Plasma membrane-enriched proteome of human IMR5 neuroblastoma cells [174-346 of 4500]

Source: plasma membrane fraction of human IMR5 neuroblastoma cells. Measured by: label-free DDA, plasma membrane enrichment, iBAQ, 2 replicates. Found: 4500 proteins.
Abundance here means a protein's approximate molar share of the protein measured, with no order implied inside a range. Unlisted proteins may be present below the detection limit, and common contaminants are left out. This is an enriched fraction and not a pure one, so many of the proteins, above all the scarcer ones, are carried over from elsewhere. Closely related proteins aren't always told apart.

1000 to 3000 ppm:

| gene | usual location |
| --- | --- |
| ARHGDIA | cytoplasm |
| ATP1B1 | cell membrane and apical cell membrane |
| ATP5ME | mitochondrion |
| ATP5MG | mitochondrion |
| ATP5PB | mitochondrion |
| ATP6V1A | cytoplasm and cytosol |
| CNIH1 | endoplasmic reticulum and Golgi |
| COX7A2 | mitochondrion |
| CTNND1 | cell junction and adherens junction |
| FDFT1 | endoplasmic reticulum |
| FXYD6 | cell membrane |
| GNA13 | cell membrane and melanosome |
| GNAI1 | nucleus and cytoplasm |
| GNG2 | cell membrane |
| H1-0 | nucleus and chromosome |
| LAMTOR2 | late endosome membrane and lysosome |
| LAMTOR3 | late endosome membrane |
| LBR | nucleus and endoplasmic reticulum |
| LYN | cell membrane and nucleus |
| MPDU1 | membrane |
| NCL | nucleus and nucleolus |
| NDUFA5 | mitochondrion |
| PPT1 | lysosome and secreted |
| RALA | cell membrane and cleavage furrow |
| RAN | nucleus and cytoplasm |
| RANBP1 |  |
| RCN2 | endoplasmic reticulum |
| RHOA/RHOC | cell membrane and cytoplasm |
| RPL10 | cytoplasm |
| RPL13 | cytoplasm |
| RPL36 | cytoplasm and cytosol |
| RPS14 | cytoplasm and nucleus |
| RPS6 | cytoplasm and nucleus |
| RPS7 | cytoplasm and cytoskeleton |
| SACM1L | endoplasmic reticulum and Golgi |
| SEC22B | endoplasmic reticulum and Golgi |
| SFXN1 | mitochondrion |
| SLC3A2 | apical cell membrane and cell membrane |
| SLC7A5 | apical cell membrane and cell membrane |
| STOML2 | cell membrane and mitochondrion |
| SV2A | presynapse and cytoplasmic vesicle |
| TMED4 | endoplasmic reticulum |
| TMED5 | endoplasmic reticulum and Golgi |
| TMED7 | endoplasmic reticulum and Golgi |
| TMED9 | endoplasmic reticulum and Golgi |
| TOMM40 | mitochondrion |
| TOMM6 | mitochondrion |
| TOMM70 | mitochondrion |
| UQCRC1 | mitochondrion |

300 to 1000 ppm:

| gene name | usual location |
| --- | --- |
| ALYREF | nucleus and cytoplasm |
| ANP32E | cytoplasm and nucleus |
| ARF5 | Golgi and cytoplasm |
| ARL6IP1 | endomembrane system and endoplasmic reticulum |
| ATP2B1 | cell membrane and basolateral cell membrane |
| ATP6V0D1 | membrane and lysosome |
| ATP6V1E1 | apical cell membrane and cytoplasmic vesicle |
| ATP6V1G1 | apical cell membrane |
| CCT2 | cytoplasm |
| CCT3 | cytoplasm |
| CCT5 | cytoplasm and cytoskeleton |
| CCT8 | cytoplasm and cytoskeleton |
| CERS2 | endoplasmic reticulum |
| CISD2 | endoplasmic reticulum and mitochondrion |
| CKAP4 | endoplasmic reticulum and cell membrane |
| CKB | cytoplasm and cytosol |
| CNPY2 | endoplasmic reticulum |
| COX6B1 | mitochondrion |
| CTNNA2 | cell membrane and cytoplasm |
| CTSC | lysosome |
| CYC1 | mitochondrion |
| CYCS | mitochondrion |
| DDR2 | cell membrane |
| DHCR7 | endoplasmic reticulum |
| DNAJC5 | cytoplasm and cytosol |
| DPM3 | endoplasmic reticulum |
| DPYSL2 | cytoplasm and cytosol |
| EBP | endoplasmic reticulum and nucleus |
| EEF1B2 |  |
| EEF2 | cytoplasm and nucleus |
| EIF5A/EIF5AL1 | cytoplasm and nucleus |
| EPB41 | cytoplasm and cytoskeleton |
| EPB41L2 | cytoplasm and cytoskeleton |
| ERLIN2 | endoplasmic reticulum |
| ERO1A | endoplasmic reticulum and Golgi |
| ERP29 | endoplasmic reticulum and melanosome |
| EZR | apical cell membrane and cell projection |
| FABP5 | cytoplasm and nucleus |
| FAM162A | mitochondrion |
| FAM3C | secreted and cytoplasmic vesicle |
| FASN | cytoplasm and melanosome |
| FLOT1 | cell membrane and endosome |
| GDAP1 | mitochondrion and cytoplasm |
| GNAQ | cell membrane and Golgi |
| GNG10 | cell membrane |
| HACD3 | endoplasmic reticulum |
| HNRNPA2B1 | nucleus and nucleoplasm |
| HS2ST1 | Golgi |
| HSPA1B/HSPA1A | cytoplasm and cytoskeleton |
| IER3IP1 | endoplasmic reticulum |
| IMMT | mitochondrion |
| KPNB1 | cytoplasm and nucleus |
| LIN7A | cell membrane and basolateral cell membrane |
| LMAN2 | endoplasmic reticulum and Golgi |
| LMNB1 | nucleus |
| MANF | secreted and endoplasmic reticulum |
| MGST3 | mitochondrion |
| MSMO1 | endoplasmic reticulum |
| MT-ATP8 | mitochondrion |
| MTX2 | mitochondrion |
| MYO1B |  |
| NAPA | cell membrane |
| NCAM1 | cell membrane and secreted |
| NME1 | cytoplasm and nucleus |
| NUCB1 | Golgi and cytoplasm |
| PAICS |  |
| PEBP1 | cytoplasm |
| PGAM5 | mitochondrion |
| PGRMC1 | microsome membrane and smooth endoplasmic reticulum membrane |
| PGRMC2 | membrane and nucleus |
| PHGDH |  |
| PRDX2 | cytoplasm |
| PRDX6 | cytoplasm and lysosome |
| PTGES3 | cytoplasm |
| PTMA | nucleus |
| PTRH2 | mitochondrion |
| RAB5C | cell membrane and early endosome membrane |
| RAP1A | cell membrane and cytoplasm |
| RER1 | Golgi |
| RHOB | late endosome membrane and cell membrane |
| RHOG | cell membrane |
| RPL13A | cytoplasm |
| RPL17 | cytoplasm |
| RPL18A | cytoplasm |
| RPL21 | cytoplasm and cytosol |
| RPL23 | cytoplasm |
| RPL24 | cytoplasm |
| RPL29 | cytoplasm |
| RPL31 | cytoplasm |
| RPL32 | cytoplasm |
| RPL35 | cytoplasm |
| RPS13 | cytoplasm and nucleus |
| RPS27 | cytoplasm and nucleus |
| RPS28 | cytoplasm and cytosol |
| RPS3 | cytoplasm and nucleus |
| RPS5 | cytoplasm and nucleus |
| RTN4 | endoplasmic reticulum and cell membrane |
| SEC61B | endoplasmic reticulum |
| SEC61G | endoplasmic reticulum |
| SEPTIN2 | cytoplasm and cytoskeleton |
| SPCS2 | endoplasmic reticulum |
| SPCS3 | endoplasmic reticulum |
| SPTAN1 | cytoplasm and cytoskeleton |
| SSR3 | endoplasmic reticulum |
| STX6 | Golgi and recycling endosome membrane |
| STXBP1 | cytoplasm and cytosol |
| SURF4 | endoplasmic reticulum and Golgi |
| TECR | endoplasmic reticulum |
| TM9SF4 | membrane and Golgi |
| TMEM33 | endoplasmic reticulum and melanosome |
| TMEM97 | rough endoplasmic reticulum membrane and nucleus |
| TMX1 | endoplasmic reticulum and mitochondrion |
| TNFRSF10B | membrane |
| TOMM20 | mitochondrion |
| TP53I11 | membrane |
| TUBB4B | cytoplasm and cytoskeleton |
| TXN | nucleus and cytoplasm |
| TXNDC12 | endoplasmic reticulum |
| UQCR10 | mitochondrion |
| UQCRB | mitochondrion |
| VAMP7 | cytoplasmic vesicle and secretory vesicle membrane |
| VDAC3 | mitochondrion and membrane |
| YBX1 | cytoplasm and nucleus |
| YWHAB | cytoplasm and melanosome |